Title: TG 16:1_17:1_18:1

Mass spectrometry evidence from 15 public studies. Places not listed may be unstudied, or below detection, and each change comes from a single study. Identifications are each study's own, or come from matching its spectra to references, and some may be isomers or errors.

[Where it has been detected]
left ventricle (Homo sapiens) [2 studies]
ear skin (Mus musculus) [2 studies]
liver (Mus musculus) [2 studies]
Angus cells (Canis lupus familiaris) [1 study]
C2 cells (Canis lupus familiaris) [1 study]
CMT27 cells (Canis lupus familiaris) [1 study]
OSA8 cells (Canis lupus familiaris) [1 study]
Tyler1 cells (Canis lupus familiaris) [1 study]
head (Drosophila melanogaster) [1 study]
HEK293 cells (Homo sapiens) [1 study]
bone (Homo sapiens) [1 study]
HCT116 spheroids (Homo sapiens) [1 study]
HT-29 spheroids (Homo sapiens) [1 study]
MIA PaCa-2 cells (Homo sapiens) [1 study]
PANC-1 cells (Homo sapiens) [1 study]
liver tumor (Mus musculus) [1 study]
CD8+ T cells (Mus musculus) [1 study]
mPDAC1 cells (Mus musculus) [1 study]
pancreatic cancer cells (Mus musculus) [1 study]

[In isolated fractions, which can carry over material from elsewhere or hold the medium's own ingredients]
skeletal muscle, mitochondria (Mus musculus) [1 study]
blood plasma, lipoprotein fractions (Mus musculus) [1 study]

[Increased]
human HCT 116 colorectal cancer spheroids; cerulenin (IC50, 48 h) vs control: 1.5× (n=5)
mouse mPDAC1 pancreatic cancer cells cultured in TIFM (tumor interstitial fluid medium); tung oil-BSA vs fatty acid-free BSA, cells in TIFM: 1.5× (n=3)

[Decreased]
ear skin of mice at 10 weeks of age; Spade vs wild type at 10 weeks: 2.8× (n=3)
KrasG12D; Trp53-null mouse pancreatic ductal adenocarcinoma cells (mPDAC1) cultured in RPMI-1640; lipid-depleted vs lipid-replete serum, in RPMI: 2.5× (n=3)
KrasG12D; Trp53-null mouse pancreatic ductal adenocarcinoma cells (mPDAC1) cultured in TIFM; lipid-depleted vs lipid-replete serum, in TIFM: 5.7× (n=3)
KrasG12D; Trp53-null mouse pancreatic ductal adenocarcinoma cells (mPDAC1) cultured in TIFM supplemented with 1.149 mM arginine; lipid-depleted vs lipid-replete serum, in TIFM + arginine: 2.8× (n=3)